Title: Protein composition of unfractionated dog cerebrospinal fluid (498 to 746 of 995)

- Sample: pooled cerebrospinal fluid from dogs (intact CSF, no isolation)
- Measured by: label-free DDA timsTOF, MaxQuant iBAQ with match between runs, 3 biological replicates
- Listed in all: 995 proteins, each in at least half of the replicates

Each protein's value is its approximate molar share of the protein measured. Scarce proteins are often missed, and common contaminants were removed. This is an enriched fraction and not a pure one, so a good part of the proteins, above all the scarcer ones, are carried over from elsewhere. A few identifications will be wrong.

SEMA3B (Semaphorin 3B): 29 ppm; MAN2A1 (Alpha-mannosidase): 29 ppm; VWF (von Willebrand factor): 29 ppm; SDF4 (45 kDa calcium-binding protein): 29 ppm; UBA1 (Ubiquitin-activating enzyme E1): 28 ppm, found in 2 of 3; CD248 (CD248 molecule): 28 ppm; VIM (Vimentin): 28 ppm; F13B (Coagulation factor XIII B chain): 28 ppm; LRP1 (LDL receptor related protein 1): 28 ppm; GANAB (Glucosidase II alpha subunit): 27 ppm; EFNB2 (Ephrin B2): 27 ppm; BPNT2 (3(2), 5-bisphosphate nucleotidase 2): 27 ppm, found in 2 of 3; OXSR1 (Non-specific serine/threonine protein kinase): 27 ppm; BCAM (Basal cell adhesion molecule): 27 ppm; CTSH (Cathepsin H): 26 ppm; TUBA1B (Tubulin alpha chain): 26 ppm; MXRA8 (Matrix remodeling-associated protein 8): 26 ppm; TPM2 (Tropomyosin 2): 26 ppm; FSTL5 (Follistatin like 5): 26 ppm; MAMDC2 (MAM domain containing 2): 26 ppm; CPE (Carboxypeptidase E): 26 ppm; HSPA8 (Heat shock protein family A (Hsp70) member 8): 25 ppm; CADM2 (Cell adhesion molecule 2): 25 ppm; SELL (Selectin L): 25 ppm, found in 2 of 3.
GMFB (Glia maturation factor): 25 ppm; PTPRD (Protein-tyrosine-phosphatase): 25 ppm; HTRA1 (HtrA serine peptidase 1): 25 ppm; A0A5F4BYJ5 (Uncharacterized protein): 25 ppm; SORD (Sorbitol dehydrogenase): 25 ppm; ADIRF (Uncharacterized protein): 25 ppm, found in 2 of 3; IGF1 (Insulin-like growth factor 1): 24 ppm, found in 2 of 3; MMP19 (Matrix metallopeptidase 19): 24 ppm; MAN1C1 (alpha-1,2-Mannosidase): 24 ppm; IL1R2 (Interleukin 1 receptor type 2): 24 ppm; CDH11 (Cadherin 11): 24 ppm; A0A5F4CSP7 (Ig-like domain-containing protein): 24 ppm, found in 2 of 3; LDLR (Low density lipoprotein receptor): 24 ppm; SEMA6D (Semaphorin 6D): 23 ppm; BST1 (ADP-ribosyl cyclase/cyclic ADP-ribose hydrolase): 23 ppm; HAVCR1 (Uncharacterized protein): 23 ppm; CFP (Complement factor properdin): 23 ppm; SIAE (Sialic acid acetylesterase): 23 ppm; EMILIN1 (Elastin microfibril interfacer 1): 23 ppm; NCAN (Neurocan): 23 ppm; ABHD14B (Abhydrolase domain containing 14B): 22 ppm; PDIA6 (Protein disulfide-isomerase A6): 22 ppm, found in 2 of 3; PDGFRB (Platelet-derived growth factor receptor beta): 22 ppm; F1PUV8 (Uncharacterized protein): 22 ppm.
MGAT2 (Alpha-1,6-mannosyl-glycoprotein 2-beta-N-acetylglucosaminyltransferase): 22 ppm; SFRP1 (Secreted frizzled-related protein 1): 22 ppm; COTL1 (Coactosin like F-actin binding protein 1): 22 ppm, found in 2 of 3; NRXN2 (Neurexin 2): 22 ppm; CEL (Carboxyl ester lipase): 22 ppm; VASN (Vasorin): 22 ppm; LOX (Lysyl oxidase homolog): 21 ppm; PDIA3 (Protein disulfide-isomerase): 21 ppm; SEMA3G (Semaphorin 3G): 21 ppm; LGMN (Asparaginyl endopeptidase): 21 ppm; HSP90B1 (Endoplasmin): 21 ppm; LOC100687463 (C-type lectin domain-containing protein): 21 ppm, found in 2 of 3; SFRP4 (Secreted frizzled related protein 4): 21 ppm, found in 2 of 3; COCH (Cochlin): 20 ppm; COMP (Cartilage oligomeric matrix protein): 20 ppm; DLST (Dihydrolipoyllysine-residue succinyltransferase component of 2-oxoglutarate dehydrogenase complex, mitochondrial): 20 ppm, found in 2 of 3; CLPS (Colipase): 20 ppm, found in 2 of 3; MST1 (Macrophage stimulating 1): 20 ppm; TNR (Tenascin R): 20 ppm; SULF2 (Sulfatase 2): 20 ppm; COL14A1 (Collagen type XIV alpha 1 chain): 20 ppm; MAN2A2 (Alpha-mannosidase): 20 ppm; SLC38A10 (Solute carrier family 38 member 10): 20 ppm; PRELP (Proline and arginine rich end leucine rich repeat protein): 20 ppm.
SDK1 (Sidekick cell adhesion molecule 1): 19 ppm; ATOX1 (Copper transport protein ATOX1): 19 ppm, found in 2 of 3; J9P9F2 (CaMKII_AD domain-containing protein): 19 ppm; LTBP1 (Latent transforming growth factor beta binding protein 1): 19 ppm; CALM1 (Calmodulin 1): 19 ppm, found in 2 of 3; ASAH1 (N-acylsphingosine amidohydrolase 1): 19 ppm, found in 2 of 3; CSRP1 (Cysteine and glycine rich protein 1): 19 ppm; NEO1 (Neogenin 1): 19 ppm; NXPH1 (Neurexophilin): 19 ppm; LCNL1 (Lipocln_cytosolic_FA-bd_dom domain-containing protein): 19 ppm; CHRDL1 (Chordin like 1): 19 ppm; COL4A1 (Collagen type IV alpha 1 chain): 19 ppm; SLC6A12 (Sodium- and chloride-dependent GABA transporter 2): 19 ppm; CBLN4 (Cerebellin 4 precursor): 19 ppm; D5G335 (Apolipoprotein E4): 18 ppm, found in 2 of 3; ADAMTS4 (ADAM metallopeptidase with thrombospondin type 1 motif 4): 18 ppm; ADGRL1 (Adhesion G protein-coupled receptor L1): 18 ppm; PLAUR (Plasminogen activator, urokinase receptor): 18 ppm; PCDH1 (Protocadherin 1): 18 ppm; TGFBR3 (Transforming growth factor beta receptor 3): 18 ppm; TNFSF12 (TNF_2 domain-containing protein): 18 ppm; BMP6 (Bone morphogenetic protein 6): 18 ppm; PARK7 (Maillard deglycase): 17 ppm; CSTB (Cystatin B): 17 ppm.
SOD2 (Superoxide dismutase): 17 ppm, found in 2 of 3; ST8SIA5 (ST8 alpha-N-acetyl-neuraminide alpha-2,8-sialyltransferase 5): 17 ppm; THBS2 (Thrombospondin 2): 17 ppm; DNER (Delta/notch like EGF repeat containing): 17 ppm, found in 2 of 3; NOTCH3 (Notch receptor 3): 17 ppm; A0A5F4CH63 (Ig-like domain-containing protein): 17 ppm, found in 2 of 3; CLSTN3 (Calsyntenin 3): 17 ppm; CLIC1 (Chloride intracellular channel protein): 16 ppm; ENPP6 (Choline-specific glycerophosphodiester phosphodiesterase): 16 ppm; FABP3 (Fatty acid binding protein 3): 16 ppm; FSTL4 (Follistatin like 4): 16 ppm; ACTC1 (Actin alpha cardiac muscle 1): 16 ppm, found in 2 of 3; PRKCSH (Glucosidase 2 subunit beta): 16 ppm; CPN1 (Carboxypeptidase N subunit 1): 16 ppm; B3GNT2 (Hexosyltransferase): 16 ppm, found in 2 of 3; EZR (Ezrin): 16 ppm; CD55 (CD55 molecule): 16 ppm; FRRS1L (Ferric chelate reductase 1 like): 16 ppm; PTPRG (Protein-tyrosine-phosphatase): 15 ppm; SGCE (Epsilon-sarcoglycan): 15 ppm; GPM6A (Glycoprotein M6A): 15 ppm, found in 2 of 3; TKT (Transketolase): 15 ppm; RAB1A (Ras-related protein Rab-1A): 15 ppm; TRH (Pro-thyrotropin-releasing hormone): 15 ppm.
FUCA1 (Tissue alpha-L-fucosidase): 15 ppm; PSMB3 (Proteasome subunit beta): 14 ppm, found in 2 of 3; PRCP (Prolylcarboxypeptidase): 14 ppm, found in 2 of 3; ATF6B (Activating transcription factor 6 beta): 14 ppm, found in 2 of 3; FBN1 (Fibrillin 1): 14 ppm; PROCR (Endothelial protein C receptor): 14 ppm; ICAM3 (Uncharacterized protein): 14 ppm; IGFBP3 (Insulin-like growth factor-binding protein 3): 14 ppm; YWHAB (Tyrosine 3-monooxygenase/tryptophan 5-monooxygenase activation protein beta): 14 ppm, found in 2 of 3; ITGBL1 (Integrin subunit beta like 1): 14 ppm; NUTF2 (NTF2 domain-containing protein): 14 ppm; SNED1 (Sushi, nidogen and EGF like domains 1): 14 ppm; AKR1B1 (Aldo_ket_red domain-containing protein): 14 ppm, found in 2 of 3; NAGA (Alpha-galactosidase): 14 ppm; CBLN1 (Cerebellin 1 precursor): 14 ppm, found in 2 of 3; MAG (Myelin associated glycoprotein): 14 ppm; SLITRK1 (SLIT and NTRK like family member 1): 14 ppm; ELL (Inositol-3-phosphate synthase 1): 14 ppm; GLDN (Gliomedin): 14 ppm; LOC476315 (2-phospho-D-glycerate hydro-lyase): 14 ppm; CLIC4 (Chloride intracellular channel protein): 14 ppm, found in 2 of 3; GNAZ (G protein subunit alpha z): 14 ppm; MGAT5 (Alpha-1,6-mannosyl-glycoprotein 6-beta-N-acetylglucosaminyltransferase): 14 ppm; CDH1 (Cadherin-1): 13 ppm.
DGCR2 (C-type lectin domain-containing protein): 13 ppm; LFNG (LFNG O-fucosylpeptide 3-beta-N-acetylglucosaminyltransferase): 13 ppm; B3GAT3 (Galactosylgalactosylxylosylprotein 3-beta-glucuronosyltransferase): 13 ppm; MASP1 (Mannan binding lectin serine peptidase 1): 13 ppm; MFRP (Uncharacterized protein): 13 ppm, found in 2 of 3; CA11 (Carbonic anhydrase 11): 13 ppm; LOC475937 (Transaldolase): 13 ppm, found in 2 of 3; ICOSLG (Ig-like domain-containing protein): 13 ppm, found in 2 of 3; Q2EG92 (Lubricin): 12 ppm; NAXE (NAD(P)H-hydrate epimerase): 12 ppm, found in 2 of 3; LAMP1 (Lysosomal associated membrane protein 1): 12 ppm; NRXN1 (Uncharacterized protein): 12 ppm; RAB6A (RAB6A, member RAS oncogene family): 12 ppm; EFNB1 (Ephrin B1): 12 ppm; CAMK2A (Calcium/calmodulin-dependent protein kinase): 12 ppm; CPQ (Carboxypeptidase Q): 12 ppm; CXCL16 (C-X-C motif chemokine 16): 12 ppm, found in 2 of 3; C1QL1 (Complement C1q like 1): 12 ppm; ENTPD6 (Ectonucleoside triphosphate diphosphohydrolase 6): 12 ppm, found in 2 of 3; HSPA13 (Heat shock 70 kDa protein 13): 12 ppm; GPI (Glucose-6-phosphate isomerase): 12 ppm, found in 2 of 3; DYNLL2 (Dynein light chain): 12 ppm, found in 2 of 3; ACTN4 (Actinin alpha 4): 12 ppm; GALNT1 (Polypeptide N-acetylgalactosaminyltransferase): 12 ppm.
MYL6 (Uncharacterized protein): 12 ppm, found in 2 of 3; BSG (Basigin): 12 ppm; LOC479912 (Glutathione transferase): 11 ppm, found in 2 of 3; ITIH5 (Inter-alpha-trypsin inhibitor heavy chain 5): 11 ppm; F13A1 (Coagulation factor XIII A chain): 11 ppm, found in 2 of 3; AXL (Receptor protein-tyrosine kinase): 11 ppm; CD48 (CD48 molecule): 11 ppm; PSMA6 (Proteasome subunit alpha type): 11 ppm, found in 2 of 3; TAGLN2 (Transgelin): 11 ppm; ARF3 (Uncharacterized protein): 11 ppm, found in 2 of 3; CDH4 (Cadherin 4): 11 ppm, found in 2 of 3; UCHL1 (Ubiquitin carboxyl-terminal hydrolase): 11 ppm; TUBB4B (Tubulin beta chain): 11 ppm; LDHA (L-lactate dehydrogenase): 11 ppm; ACAN (Aggrecan core protein): 11 ppm, found in 2 of 3; PTPRN (Protein tyrosine phosphatase receptor type N): 11 ppm; PSMB2 (Proteasome subunit beta): 11 ppm, found in 2 of 3; HAPLN4 (Hyaluronan and proteoglycan link protein 4): 10 ppm; GFRA2 (GDNF family receptor alpha-2): 10 ppm; EFCAB14 (EF-hand calcium binding domain 14): 10 ppm; NUCB2 (Nucleobindin 2): 10 ppm, found in 2 of 3; SNAP23 (Synaptosomal-associated protein): 10 ppm, found in 2 of 3; VCL (Metavinculin): 10 ppm; LRRN1 (Leucine rich repeat neuronal 1): 10 ppm.
SKP1 (S-phase kinase-associated protein 1): 9.9 ppm, found in 2 of 3; SERPINB1 (Serpin family B member 1): 9.8 ppm, found in 2 of 3; LCP1 (Lymphocyte cytosolic protein 1): 9.8 ppm; ARSA (Arylsulfatase A): 9.4 ppm, found in 2 of 3; ALDH1L1 (Uncharacterized protein): 9.3 ppm, found in 2 of 3; A0A5F4CG44 (UBC core domain-containing protein): 9.3 ppm; BLVRB (Biliverdin reductase B): 9.2 ppm; DCXR (Dicarbonyl and L-xylulose reductase): 9 ppm; NPTN (Neuroplastin): 9 ppm, found in 2 of 3; MELTF (Melanotransferrin): 8.9 ppm; GBA (Glucosylceramidase): 8.9 ppm, found in 2 of 3; ANGPTL2 (Angiopoietin like 2): 8.8 ppm; MEGF10 (Multiple EGF like domains 10): 8.8 ppm; MGAT1 (Alpha-1,3-mannosyl-glycoprotein 2-beta-N-acetylglucosaminyltransferase): 8.8 ppm, found in 2 of 3; COLEC12 (Collectin-12): 8.7 ppm; GNPTAB (N-acetylglucosamine-1-phosphate transferase subunits alpha and beta): 8.6 ppm; ppt1 (Palmitoyl-protein hydrolase 1): 8.6 ppm, found in 2 of 3; MANSC1 (MANSC domain containing 1): 8.5 ppm; MB (Myoglobin): 8.5 ppm, found in 2 of 3; ANGPTL1 (Angiopoietin like 1): 8.5 ppm; NECTIN1 (Nectin cell adhesion molecule 1): 8.3 ppm; ISLR2 (Immunoglobulin superfamily containing leucine rich repeat 2): 8.3 ppm, found in 2 of 3; SEMA6A (Semaphorin 6A): 8.2 ppm, found in 2 of 3; FAT2 (FAT atypical cadherin 2): 8.2 ppm.
CNTN6 (Contactin 6): 8.2 ppm; ANXA11 (Annexin): 8.1 ppm; H2AC7 (Histone H2A): 8.1 ppm, found in 2 of 3; L7N0E8 (Ig-like domain-containing protein): 8.1 ppm; ALDH9A1 (Aldehyde dehydrogenase 9 family member A1): 8 ppm, found in 2 of 3; TMEM132C (Transmembrane protein 132C): 8 ppm, found in 2 of 3; HSP90AA1 (Heat shock protein 90 alpha family class A member 1): 7.9 ppm; IGLON5 (IgLON family member 5): 7.8 ppm; OBP2B (Major allergen Can f 1): 7.8 ppm, found in 2 of 3; PGM1 (Phosphoglucomutase 1): 7.8 ppm; XXYLT1 (Xyloside xylosyltransferase 1): 7.8 ppm, found in 2 of 3; LOC485469 (Uncharacterized protein): 7.6 ppm; IL6ST (Interleukin 6 signal transducer): 7.6 ppm; PNP (Purine nucleoside phosphorylase): 7.6 ppm, found in 2 of 3; ADAM22 (ADAM metallopeptidase domain 22): 7.4 ppm, found in 2 of 3; SIL1 (SIL1 nucleotide exchange factor): 7.3 ppm, found in 2 of 3; RAB7A (Ras-related protein Rab-7a): 7.3 ppm, found in 2 of 3; ST3GAL6 (ST3 beta-galactoside alpha-2,3-sialyltransferase 6): 7.3 ppm; SELENBP1 (Selenium binding protein 1): 7.2 ppm; LAMP2 (Lysosomal associated membrane protein 2): 7 ppm, found in 2 of 3; CSPG4 (Chondroitin sulfate proteoglycan 4): 7 ppm; FBXO2 (F-box protein 2): 7 ppm; LPL (Lipoprotein lipase): 6.9 ppm; L1CAM (L1 cell adhesion molecule): 6.9 ppm, found in 2 of 3.
SSC5D (Scavenger receptor cysteine rich family member with 5 domains): 6.9 ppm; ADGRL3 (Adhesion G protein-coupled receptor L3): 6.9 ppm, found in 2 of 3; TPP1 (Tripeptidyl-peptidase 1): 6.9 ppm, found in 2 of 3; GLUL (Glutamine synthetase): 6.9 ppm, found in 2 of 3; S100A14 (S100 calcium binding protein A14): 6.8 ppm, found in 2 of 3; PCDHGB5 (Protocadherin gamma subfamily B, 5): 6.6 ppm, found in 2 of 3; SORCS1 (Sortilin related VPS10 domain containing receptor 1): 6.6 ppm; ADGRB2 (Adhesion G protein-coupled receptor B2): 6.5 ppm; SDC4 (Syndecan 4): 6.5 ppm, found in 2 of 3.